# DUF1883 domain-containing protein (PA1840) in Pseudomonas aeruginosa

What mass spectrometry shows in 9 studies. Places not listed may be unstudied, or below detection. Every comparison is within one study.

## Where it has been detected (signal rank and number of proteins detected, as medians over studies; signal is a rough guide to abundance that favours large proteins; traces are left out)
cultured cells (Pseudomonas aeruginosa with Pseudomonas phage phiKZ): no. 890 of 2700 (1 study)
cultured cells (Pseudomonas aeruginosa with Pseudomonas phage WCHPA-P1): no. 1100 of 3400 (1 study)
cultured cells: no. 1900 of 3300 (7 studies, 1200 to 2600)